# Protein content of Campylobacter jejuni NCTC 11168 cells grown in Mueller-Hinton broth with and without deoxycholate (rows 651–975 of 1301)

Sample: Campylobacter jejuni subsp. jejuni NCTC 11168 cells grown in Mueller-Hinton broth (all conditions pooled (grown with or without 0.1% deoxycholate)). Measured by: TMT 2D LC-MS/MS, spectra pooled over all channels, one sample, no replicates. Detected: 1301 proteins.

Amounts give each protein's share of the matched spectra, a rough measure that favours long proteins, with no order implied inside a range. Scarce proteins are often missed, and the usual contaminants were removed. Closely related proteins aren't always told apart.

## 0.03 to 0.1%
  apt, Adenine phosphoribosyltransferase [Q9PP06]
  argD, Acetylornithine aminotransferase [Q9PIR7]
  aroC, Chorismate synthase [Q9PM41]
  aroE, Shikimate 5-dehydrogenase [Q0PBA5]
  bioB, Biotin synthase [Q0P7U6]
  cfa, Cyclopropane-fatty-acyl-phospholipid synthase [Q0P973]
  cgpA, Putative periplasmic protein [Q0P7V9]
  Cj0140, Restriction endonuclease [Q0PBZ7]
  Cj0188c, Putative kinase [Q0PBV1]
  Cj0315, Putative HAD-superfamily hydrolase, subfamily IIA [Q0PBJ4]
  Cj0504c, Putative oxidoreductase [Q0PB11]
  Cj0515, Putative periplasmic protein [Q0PB00]
  Cj0529c, Putative aminodeoxychorismate lyase family protein [Q0PAY7]
  Cj0556, Putative amidohydrolase family protein [Q0PAW0]
  Cj0573, Putative GatB/Yqey family protein [Q0PAU4]
  Cj0605, Putative amidohydrolase [Q0PAR2]
  Cj0653c, Putative aminopeptidase [Q0PAL5]
  Cj0717, Putative ArsC family protein [Q0PAG2]
  Cj0771c, Putative NLPA family lipoprotein [Q0PAB9]
  Cj0791c, Putative aminotransferase [Q0PA99]
  Cj0926, Putative membrane protein [Q0P9X3]
  Cj0949c, Putative peptidyl-arginine deiminase family protein [Q0P9V0]
  Cj1009c, Conserved hypothetical proetin Cj1009c [Q0P9P3]
  Cj1020c, Putative cytochrome C [Q0P9N2]
  Cj1041c, Putative periplasmic ATP/GTP-binding protein [Q0P9L1]
  Cj1056c, Putative carbon-nitrogen hydrolase family protein [Q0P9J6]
  Cj1086c, Polymer-forming cytoskeletal protein [Q0P9G8]
  Cj1101, ATP-dependent DNA helicase [Q0P9F3]
  Cj1112c, Putative SelR domain containing protein [Q0P9E2]
  Cj1135, Putative two-domain glucosyltransferase [Q0P9B9]
  Cj1214c, Putative exporting protein [Q0P942]
  Cj1235, Putative peptidase M23 family protein [Q0P921]
  Cj1285c, Chorismate dehydratase [Q0P8X2]
  Cj1300, Putative SAM domain containing methyltransferase [Q0P8V7]
  Cj1320, Putative aminotransferase (DegT family) [Q0P8T7]
  Cj1377c, Putative ferredoxin [Q0P8N2]
  Cj1407c, Putative phospho-sugar mutase [Q0P8K7]
  Cj1434c, Putative sugar transferase [Q0P8I0]
  Cj1574c, NADH dehydrogenase [Q0P854]
  Cj1674, 1,4-dihydroxy-6-naphtoate synthase [Q0P7V5]
  Cj1679, Uncharacterized protein [Q0P7V1]
  Cj1680c, Putative periplasmic protein [Q0P7V0]
  cmeE, Membrane fusion component of efflux system (Mutlidrug efflux system CmeDEF) [Q0P9M0]
  cobB, NAD-dependent protein deacylase [Q9JN05]
  corA, Magnesium transport protein CorA [Q9PPI1]
  cydA, Cytochrome bd oxidase subunit I [Q0PC54]
  cysQ, CysQ protein homolog [Q0P7U9]
  dnaG, DNA primase [Q9PM37]
  exoA, Exodeoxyribonuclease [Q0PBQ0]
  fabZ, 3-hydroxyacyl-[acyl-carrier-protein] dehydratase FabZ [Q9PIM2]
  flhA, Flagellar biosynthesis protein [Q0PA15]
  fliD, Flagellar hook-associated protein 2 [Q9PHW6]
  fliI, Flagellum-specific ATP synthase [Q0PBU4]
  folE, GTP cyclohydrolase 1 [P51594]
  frdC, Fumarate reductase cytochrome B subunit [Q0PBA2]
  gmk, Guanylate kinase [Q9PNB8]
  hddA, D-glycero-alpha-D-manno-heptose 7-phosphate kinase [Q0P8I9]
  hemN, Putative oxygen-independent coproporphyrinogen III oxidase [Q0PBE7]
  hisA, 1-(5-phosphoribosyl)-5-[(5-phosphoribosylamino)methylideneamino] imidazole-4-carboxamide isomerase [Q9PM74]
  hisF1, Imidazole glycerol phosphate synthase subunit hisF1 [Q9PM72]
  kpsC, Capsule polysaccharide modification protein [Q0P8K0]
  ktrA, Putative K+ uptake protein [Q0P8X3]
  leuA, 2-isopropylmalate synthase [Q9PLV9]
  leuC, 3-isopropylmalate dehydratase large subunit [Q9PLW1]
  lysA, Diaminopimelate decarboxylase [Q9PII5]
  maf3, 6-hydroxymethylpterin diphosphokinase MptE-like domain-containing protein [Q0P8S4]
  map, Methionine aminopeptidase [Q0P7X7]
  metE, 5-methyltetrahydropteroyltriglutamate--homocysteine methyltransferase [Q9PN94]
  msbA, Lipid export ABC transport protein [Q0PA87]
  murD, UDP-N-acetylmuramoylalanine--D-glutamate ligase [Q9PI73]
  murG, UDP-N-acetylglucosamine--N-acetylmuramyl-(pentapeptide) pyrophosphoryl-undecaprenol N-acetylglucosamine transferase [Q9PNQ2]
  nadE, NH(3)-dependent NAD(+) synthetase [Q9PPB0]
  neuC1, Putative UDP-N-acetylglucosamine 2-epimerase [Q0P9B2]
  nth, Endonuclease III [Q0PAS2]
  oorD, OORD subunit of 2-oxoglutarate:acceptor oxidoreductase [Q0PAY1]
  petB, Cytochrome b [Q0P971]
  pglH, GalNAc-alpha-(1->4)-GalNAc-alpha-(1->3)-diNAcBac-PP-undecaprenol alpha-1,4-N-acetyl-D-galactosaminyltransferase [Q0P9C5]
  pheA, Chorismate mutase/prephenate dehydratase [Q0PBJ3]
  rsmH, Ribosomal RNA small subunit methyltransferase H [Q9PPL4]
  secF, Protein translocase subunit SecF [Q0P9G2]
  selB, Putative selenocysteine-specific elongation factor [Q0P8N0]
  tatA, Sec-independent protein translocase protein TatA [Q9PNB9]
  trpD, Anthranilate synthase component II [Q0PBG3]
  ung, Uracil-DNA glycosylase [Q9PJ40]
  upp, Uracil phosphoribosyltransferase [Q9PN13]

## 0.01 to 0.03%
  alr, Alanine racemase [Q9PP26]
  ansA, Cytoplasmic L-asparaginase [Q0PC96]
  argB, Acetylglutamate kinase [Q9PIR8]
  argC, N-acetyl-gamma-glutamyl-phosphate reductase [Q9PIS0]
  aroK, Shikimate kinase [Q0PBC3]
  atpE, ATP synthase subunit c [Q0P9W3]
  bioA, Adenosylmethionine-8-amino-7-oxononanoate aminotransferase [Q0PBK2]
  ccoN, Cb-type cytochrome C oxidase subunit I [Q0P8C7]
  cdtA, Cytolethal distending toxin subunit A [Q0PC56]
  cdtB, Cytolethal distending toxin B [Q0PC57]
  cgb, Single domain haemoglobin [Q0P842]
  chuC, Putative haemin uptake system ATP-binding protein [Q0P812]
  ciaD, Campylobacter invasion antigen D [Q0PAA2]
  Cj0045c, Putative iron-binding protein [Q0PC81]
  Cj0054c, Putative lysine decarboxylase family protein [Q0PC79]
  Cj0067, Putative amidohydrolase family protein [Q0PC66]
  Cj0085c, Putative amino acid recemase [Q0PC52]
  Cj0100, ParA family protein [Q0PC37]
  Cj0123c, tRNA-dihydrouridine synthase [Q0PC14]
  Cj0125c, Zinc finger DksA/TraR C4-type domain-containing protein [Q0PC12]
  Cj0142c, Putative ABC transporter ATP-binding protein [Q0PBZ5]
  Cj0151c, Putative periplasmic protein [Q0PBY6]
  Cj0162c, Putative periplasmic protein [Q0PBX5]
  Cj0168c, Putative periplasmic protein [Q0PBX0]
  Cj0178, Putative TonB-denpendent outer membrane receptor [Q0PBW1]
  Cj0189c, HTH OST-type domain-containing protein [Q0PBV0]
  Cj0190c, YifB family Mg chelatase-like AAA ATPase [Q0PBU9]
  Cj0204, Putative oligopeptide transporter, OPT family [Q0PBT5]
  Cj0261c, Putative SAM-dependent methyltransferase [Q0PBP4]
  Cj0267c, Putative integral membrane protein [Q0PBN8]
  Cj0270, Probable tautomerase Cj0270 [Q9PIM5]
  Cj0272, Epoxyqueuosine reductase QueH [Q0PBN3]
  Cj0280, Sua5 YciO YrdC YwlC family protein [Q0PBM6]
  Cj0294, Putative MoeB/ThiF family protein [Q0PBL5]
  Cj0313, Putative integral membrane protein [Q0PBJ6]
  Cj0339, Putative MFS (Major Facilitator Superfamily) transport protein [Q0PBH0]
  Cj0350, Chemotaxis phosphatase CheX-like domain-containing protein [Q0PBF9]
  Cj0364, Chain-length determining protein [Q0PBE6]
  Cj0376, Putative periplasmic protein [Q0PBD4]
  Cj0377, Putative AAA family ATPase [Q0PBD3]
  Cj0440c, Putative transcriptional regulator [Q0PB70]
  Cj0447, Putative NUDIX hydrolase family protein [Q0PB66]
  Cj0449c, DUF465 domain-containing protein [Q0PB64]
  Cj0454c, Putative membrane protein [Q0PB59]
  Cj0469, Amino-acid ABC transporter ATP-binding protein [Q0PB44]
  Cj0485, Putative oxidoreductase [Q0PB28]
  Cj0541, Polyprenyl synthetase [Q0PAX5]
  Cj0552, Putative membrane protein [Q0PAW4]
  Cj0599, Putative OmpA family membrane protein [Q0PAR8]
  Cj0608, Putative outer membrane efflux protein [Q0PAQ9]
  Cj0621, Protein hydE [Q0PAP6]
  Cj0631c, Putative ribonuclease [Q0PAN7]
  Cj0633, Putative periplasmic protein [Q0PAN5]
  Cj0647, Putative HAD-superfamily hydrolase [Q0PAM1]
  Cj0692c, Putative membrane protein [Q0PAI7]
  Cj0708, Pseudouridine synthase [Q0PAH1]
  Cj0719c, Pyridoxal phosphate homeostasis protein [Q0PAG0]
  Cj0723c, Putative integral membrane zinc-metalloprotease [Q0PAF6]
  Cj0760, Metallo-beta-lactamase domain-containing protein [Q0PAD0]
  Cj0761, Cupin domain-containing protein [Q0PAC9]
  Cj0770c, Putative NLPA family lipoprotein [Q0PAC0]
  Cj0832c, Putative Na+/H+ antiporter family protein [Q0PA58]
  Cj0879c, Putative periplasmic protein [Q0PA18]
  Cj0881c, Uncharacterized protein [Q0PA16]
  Cj0888c, ABC transport system ATP-binding protein [Q0PA10]
  Cj0898, Putative histidine triad (HIT) family protein [Q0PA00]
  Cj0910, Putative periplasmic protein [Q0P9Y9]
  Cj0915, Putative hydrolase [Q0P9Y4]
  Cj0941c, Putative permease [Q0P9V8]
  Cj0944c, Putative periplasmic protein [Q0P9V5]
  Cj0947c, Putative carbon-nitrogen hydrolase [Q0P9V2]
  Cj0965c, Putative acyl-CoA thioester hydrolase [Q0P9T4]
  Cj0984, Uncharacterized protein Cj0984 [P45491]
  Cj0989, Putative membrane protein [Q0P9R3]
  Cj0990c, Uncharacterized protein Cj0990c [P45489]
  Cj0993c, UPF0763 protein Cj0993c [Q0P9Q9]
  Cj1000, Putative transcriptional regulator (LysR family) [Q0P9Q2]
  Cj1002c, Putative phosphoglycerate/bisphosphoglycerate mutase [Q0P9Q0]
  Cj1057c, Putative coiled-coil protein [Q0P9J5]
  Cj1062, Putative CinA-like protein [Q0P9J0]
  Cj1074c, Putative lipoprotein [Q0P9I0]
  Cj1084c, Putative ATP/GTP-binding protein [Q0P9H0]
  Cj1090c, Putative lipoprotein [Q0P9G4]
  Cj1106, Putative periplasmic thioredoxin [Q0P9E8]
  Cj1132c, Predicted 3'-5' exonuclease PolB-like domain-containing protein [Q0P9C2]
  Cj1136, Putative glycosyltransferase [Q0P9B8]
  Cj1161c, Putative cation-transporting ATPase [Q0P995]
  Cj1169c, Putative periplasmic protein [Q0P987]
  Cj1180c, Putative ABC transporter ATP-binding protein [Q0P976]
  Cj1194, Possible phosphate permease [Q0P962]
  Cj1207c, Putative lipoprotein thiredoxin [Q0P949]
  Cj1224, Putative iron-binding protein [Q0P932]
  Cj1225, Predicted DNA-binding protein ribbon-helix-helix domain-containing protein [Q0P931]
  Cj1226c, Putative two-component sensor (Histidine kinase) [Q0P930]
  Cj1233, Putative HAD-superfamily hydrolase [Q0P923]
  Cj1240c, Putative periplasmic protein [Q0P916]
  Cj1244, Putative radical SAM domain protein [Q0P912]
  Cj1256c, Putative membrane protein [Q0P900]
  Cj1258, Putative phosphotyrosine protein phosphatase [Q0P8Z8]
  Cj1319, Putative nucleotide sugar dehydratase [Q0P8T8]
  Cj1330, Uncharacterized protein [Q0P8S8]
  Cj1370, Putative nucleotide phosphoribosyltransferase [Q0P8N9]
  Cj1373, Putative ntegral membrane protein [Q0P8N6]
  Cj1374c, dITP/XTP pyrophosphatase [Q9PMS6]
  Cj1376, Putative periplasmic protein [Q0P8N3]
  Cj1388, Putative endoribonuclease L-PSP [Q0P8M1]
  Cj1415c, Cytidine diphosphoramidate kinase [Q0P8J9]
  Cj1416c, CTP:phosphoglutamine cytidylyltransferase [Q0P8J8]
  Cj1435c, Putative phosphatase [Q0P8H9]
  Cj1436c, L-serine phosphate decarboxylase Cj1436c [Q0P8H8]
  Cj1440c, Putative sugar transferase [Q0P8H4]
  Cj1442c, Putative sugar transferase [Q0P8H2]
  Cj1460, Uncharacterized protein [Q0P8F5]
  Cj1465, Flagellar protein FlgN [Q0P8F0]
  Cj1482c, PD-(D/E)XK endonuclease-like domain-containing protein [Q0P8D5]
  Cj1486c, Putative periplasmic protein [Q0P8D1]
  Cj1492c, Putative two-component sensor [Q0P8C5]
  Cj1532, Putative periplasmic protein [Q0P893]
  Cj1542, Putative allophanate hydrolase subunit 1 [Q0P883]
  Cj1555c, NAD(P)-binding domain-containing protein [Q0P871]
  Cj1639, NifU protein homolog [Q0P7Y9]
  Cj1648, Putative ABC transport system periplasmic substrate-binding protein [Q0P7Y0]
  Cj1662, Putative integral membrane protein [Q0P7W7]
  Cj1668c, Putative periplasmic protein [Q0P7W1]
  Cj1709c, Pseudouridine synthase [Q0P7S2]
  Cj1715, Putative acetyltransferase [Q0P7R6]
  cmeR, Transcriptional regulator CmeR [Q0PBE2]
  cmoA, Carboxy-S-adenosyl-L-methionine synthase [Q0PAS7]
  coaD, Phosphopantetheine adenylyltransferase [Q9PPF2]
  csrA, Translational regulator CsrA [Q0P9F1]
  cstIII, Alpha-2,3 sialyltransferase [Q0P9B4]
  cysE, Serine acetyltransferase [Q0PAC7]
  dctA, Putative C4-dicarboxylate transport protein [Q0P964]
  dcuB, Anaerobic C4-dicarboxylate transporter [Q0PAK3]
  dfp, Phosphopantothenoylcysteine decarboxylase [Q0PA68]
  dsbA, Putative uncharacterized protein dsbA [Q0PA24]
  dsbD, Thiol:disulfide interchange protein DsbD [Q9PHR3]
  dut, dUTPase [Q0P8G4]
  dxr, 1-deoxy-D-xylulose 5-phosphate reductoisomerase [Q9PMV3]
  engB, Probable GTP-binding protein EngB [Q9PHL7]
  era, GTPase Era [Q9PHL1]
  exbB3, Putative MotA/TolQ/ExbB proton channel family protein [Q0PC28]
  exbD3, Putative exbD/tolR family transport protein [Q0PC27]
  fdhC, Putative formate dehydrogenase, cytochrom B subunit [Q0P8A9]
  flaC, Secreted flagellin C [P96747]
  flaD, Putative flagellin [Q0PA11]
  flgD, Putative flagellar hook assembly protein [Q0PC84]
  flgG, Flagellar basal-body rod protein [Q0PAI1]
  flgH, Flagellar L-ring protein [Q9PPM0]
  flgK, Putative flagellar hook-associated protein [Q0P8E9]
  flgS, Signal transduction histidine kinase [Q0PA97]
  fliA, RNA polymerase sigma factor [Q0PC72]
  fliE, Flagellar hook-basal body complex protein FliE [Q9PHY8]
  fliL, Putative flagellar protein [Q0P8K6]
  fliP, Flagellar biosynthesis protein [Q0PA70]
  fmt, Methionyl-tRNA formyltransferase [Q9PJ28]
  folD, Bifunctional protein FolD [Q0PA35]
  galU, UTP--glucose-1-phosphate uridylyltransferase [Q0P889]
  gmhA2, Phosphoheptose isomerase 2 [Q9PMN3]
  gpsA, Glycerol-3-phosphate dehydrogenase [NAD(P)+] [Q9PN99]
  grpE, Protein GrpE [O69297]
  hisF2, Putative imidazole glycerol phosphate synthase subunit hisF2 [Q0P8U3]
  hisH1, Imidazole glycerol phosphate synthase subunit HisH 1 [Q0P8U2]
  hisH2, Imidazole glycerol phosphate synthase subunit HisH 2 [Q9PM75]
  hisI, Histidine biosynthesis bifunctional protein HisIE [Q9PM71]
  hslV, ATP-dependent protease subunit HslV [Q9PHK9]
  hspR, Heat shock transcriptional regulator [Q0P926]
  hydC, Ni/Fe-hydrogenase B-type cytochrome subunit [Q0P8Z1]
  hypC, Hydrogenase isoenzymes formation protein [Q0PAP3]
  hypF, Carbamoyltransferase [Q0PAP5]
  ilvH, Acetolactate synthase small subunit [Q0PAU2]
  infA, Translation initiation factor IF-1 [Q9PM85]
  ispA, Geranyltranstransferase [Q0P7Y4]
  lctP, L-lactate permease [Q0PC59]
  lolA, Outer-membrane lipoprotein carrier protein [Q9PNZ0]
  lpxC, UDP-3-O-acyl-N-acetylglucosamine deacetylase [Q9PIZ5]
  maf4, 6-hydroxymethylpterin diphosphokinase MptE-like domain-containing protein [Q0P8S3]
  maf7, DUF2920 family protein [Q0P8R7]
  mnmE, tRNA modification GTPase MnmE [Q9PNX9]
  moaC, Cyclic pyranopterin monophosphate synthase [Q9PIP3]
  modC, Putative molybdenum transport ATP-binding protein [Q0PBK9]
  moeA, Putative molybdopterin biosynthesis protein [Q0PA33]
  mreC, Homolog of E. coli rod shape-determining protein [Q0PBM8]
  msrP, Protein-methionine-sulfoxide reductase catalytic subunit MsrP [Q9PIC3]
  murF, UDP-N-acetylmuramoyl-tripeptide D-alanyl-D-alanine ligase [Q0PA95]
  murI, Glutamate racemase [Q9PM24]
  nuoB, NADH-quinone oxidoreductase subunit B [Q0P850]
  pabB, Para-aminobenzoate synthase component I [Q0PA28]
  pcm, Protein-L-isoaspartate O-methyltransferase [Q0PBS6]
  perR, Peroxide stress regulator [Q0PBI7]
  pglA, N,N'-diacetylbacillosaminyl-diphospho-undecaprenol alpha-1,3-N-acetylgalactosaminyltransferase [Q0P9C9]
  pglB, Undecaprenyl-diphosphooligosaccharide--protein glycotransferase [Q0P9C8]
  pglC, Undecaprenyl phosphate N,N'-diacetylbacillosamine 1-phosphate transferase [Q0P9D0]
  pglG, Putative integral membrane protein [Q0P9D5]
  pglJ, N-acetylgalactosamine-N,N'-diacetylbacillosaminyl-diphospho-undecaprenol 4-alpha-N-acetylgalactosaminyltransferase [Q0P9C7]
  plsC, Putative 1-acyl-SN-glycerol-3-phosphate acyltransferase [Q0PAZ9]
  proC, Pyrroline-5-carboxylate reductase [Q0P9H8]
  psd, Phosphatidylserine decarboxylase proenzyme [Q9PP76]
  pseG, UDP-2,4-diacetamido-2,4,6-trideoxy-beta-L-altropyranose hydrolase [Q0P8U5]
  pth, Peptidyl-tRNA hydrolase [Q9PII7]
  purE, N5-carboxyaminoimidazole ribonucleotide mutase [Q0PAH7]
  purM, Phosphoribosylformylglycinamidine cyclo-ligase [Q0P896]
  purN, Phosphoribosylglycinamide formyltransferase [Q0PBV2]
  purS, Phosphoribosylformylglycinamidine (FGAM) synthase [Q0PB02]
  purU, Formyltetrahydrofolate deformylase [Q0PAA0]
  pyrF, Orotidine 5'-phosphate decarboxylase [Q9PIC1]
  queF, NADPH-dependent 7-cyano-7-deazaguanine reductase [Q9PLV4]
  racS, Two-component sensor (Histidine kinase) [Q0P8Z4]
  radA, DNA repair protein RadA [Q9PN90]
  rbfA, Ribosome-binding factor A [Q9PIZ0]
  rdxA, Nitroreductase [Q0P9I8]
  recG, ATP-dependent DNA helicase [Q0PB49]
  rfbC, Putative dTDP-4-dehydrorhamnose 3,5-epimerase [Q0P8I4]
  ribA, GTP cyclohydrolase II [Q0P9Q6]
  rlmN, Dual-specificity RNA methyltransferase RlmN [Q0P7R8]
  rnc, Ribonuclease 3 [Q9PM40]
  rpiB, Ribose 5-phosphate isomerase [Q0P9X4]
  rpmH, Large ribosomal subunit protein bL34 [Q9PNX4]
  rpoN, RNA polymerase sigma-54 factor [Q0PAK4]
  ruvB, Holliday junction branch migration complex subunit RuvB [Q9PMT7]
  secY, Protein translocase subunit SecY [Q0P7U3]
  serB, Putative phosphoserine phosphatase [Q0PBM4]
  surE, 5'-nucleotidase SurE [Q9PIK6]
  tatB, Sec-independent protein translocase protein TatB [Q9PHT7]
  tgt, Queuine tRNA-ribosyltransferase [Q9PNT0]
  thrB, Homoserine kinase [Q9PIZ3]
  tlyA, Putative haemolysin [Q0PAS9]
  tmk, Thymidylate kinase [Q9PPF3]
  tpiA, Triosephosphate isomerase [Q9PMQ6]
  trmA, tRNA/tmRNA (uracil-C(5))-methyltransferase [Q9PP92]
  trmD, tRNA (guanine-N(1)-)-methyltransferase [Q9PPJ4]
  trpA, Tryptophan synthase alpha chain [Q9PIF1]
  trpE, Putative anthranilate synthase component I [Q0PBG4]
  truD, tRNA pseudouridine synthase D [Q9PMK3]
  tsaD, tRNA N6-adenosine threonylcarbamoyltransferase [Q0P8R5]
  ubiE, Ubiquinone/menaquinone biosynthesis C-methyltransferase UbiE [Q9PIH5]
  uppS, Isoprenyl transferase [Q9PP99]
  uvrC, UvrABC system protein C [Q9PN51]
  waaC, Heptosyltransferase I [Q0P9C1]
  waaF, Lipooligosaccharide heptosyltransferase 2 [Q0P9A8]